**2,3-bisphosphoglycerate-independent phosphoglycerate mutase 1 (PGM1), Arabidopsis thaliana**

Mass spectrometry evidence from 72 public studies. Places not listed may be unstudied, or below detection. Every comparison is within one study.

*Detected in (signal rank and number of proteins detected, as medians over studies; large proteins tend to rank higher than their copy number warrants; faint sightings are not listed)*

  leaf epidermis  #140 of 3700 (1 study)
  root  #200 of 4800 (7 studies, 130 to 540)
  cell suspension culture  #220 of 4800 (1 study)
  leaf epidermis (Arabidopsis thaliana with Fusarium graminearum)  #230 of 3600 (1 study)
  seedling  #280 of 3800 (20 studies, middle half 170 to 380)
  mature pollen  #280 of 3700 (1 study)
  seedling (Arabidopsis thaliana with Actinacidiphila cocklensis)  #250 of 2400 (1 study)
  shoot  #390 of 4400 (5 studies, 310 to 2700)
  seedling (Arabidopsis thaliana with Actinacidiphila bryophytorum)  #290 of 2400 (1 study)
  whole plant  #470 of 4600 (5 studies, 69 to 2200)
  leaf  #340 of 2300 (16 studies, middle half 240 to 490)
  rosette  #510 of 2500 (5 studies, 120 to 620)
  cultured cells  #630 of 3500 (3 studies, 66 to 890)
  embryo  #910 of 1900 (1 study)
  seed  #2000 of 4600 (2 studies, 570 to 3400)
  dry seed  #1600 of 2800 (1 study)

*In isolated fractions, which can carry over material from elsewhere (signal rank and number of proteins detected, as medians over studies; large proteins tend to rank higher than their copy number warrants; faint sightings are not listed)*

  hypocotyl, cytosol  #26 of 2900 (1 study)
  cell suspension culture, soluble fraction  #270 of 6000 (1 study)
  cotyledon, soluble fraction  #200 of 1800 (1 study)
  leaf, soluble fraction  #230 of 2000 (2 studies, 190 to 270)
  hypocotyl, membranes  #170 of 910 (1 study)
  leaf, apoplastic fluid  #220 of 1300 (1 study)
  leaf, membranes  #490 of 2600 (1 study)
  root, plasma membrane  #700 of 4800 (1 study)

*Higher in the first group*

  chromatin-enriched fraction of 5-day-old etiolated Arabidopsis thaliana Col-0 seedling shoots | low phosphate with jasmonic acid vs control medium | 7.5× (n=3)
  chromatin-enriched fraction of 5-day-old etiolated Arabidopsis thaliana al6 mutant seedling shoots | jasmonic acid vs control medium | 4.9× (n=3)
  roots of Arabidopsis thaliana seedlings | G. diazotrophicus PAL5 volatiles (21 days) vs no volatiles | 4× (n=3)
  apoplastic cell wall-associated proteins extracted with CaCl2 from rosettes of Arabidopsis thaliana accession Col-0 | cold acclimation vs non-acclimated | 1.9× (n=4)
  seeds of Arabidopsis thaliana Col-0 | 48 h vs 26 h after imbibition | 2.1× (n=3)
  seeds of Arabidopsis thaliana Col-0 | 72 h vs 48 h after imbibition | 1.6× (n=3)
  seeds of Arabidopsis thaliana accession Col-0 | imbibed (48 h) vs freshly harvested seeds, polysomal fraction | 3.7× (n=3)
  seedlings of Arabidopsis thaliana Col-0 | gun1-101 clpc1 double mutant (20 days) vs wild type (11 days) | 1.5× (n=3)
  seedlings of Arabidopsis thaliana Col-0 | 150 mM NaCl for 2 days vs untreated, in Col-0 | 1.9× (n=3)
  shoots of 14-day-old Arabidopsis thaliana seedlings grown on MS Gelzan plates | proUBQ10::sfGFP-MfnG (OMY-producing) vs wild type | 2.1× (n=3)

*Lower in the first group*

  seeds of Arabidopsis thaliana accession Cvi-0 vs seeds of Arabidopsis thaliana accession Col-0 | Cvi-0 vs Col-0, imbibed seeds, monosomal fraction | 3.8× (n=3)
  seeds of Arabidopsis thaliana accession Cvi-0 vs seeds of Arabidopsis thaliana accession Col-0 | Cvi-0 vs Col-0, imbibed seeds, polysomal fraction | 8.1× (n=3)

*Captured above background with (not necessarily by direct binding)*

  anti-GFP pull-downs from three-week-old Arabidopsis thaliana plants | SWP73A-YFP pull-down vs YFP-only control | 2.8× (n=6)
  anti-GFP pull-downs from three-week-old Arabidopsis thaliana plants | SWP73B-YFP pull-down vs YFP-only control | 2.8× (n=6)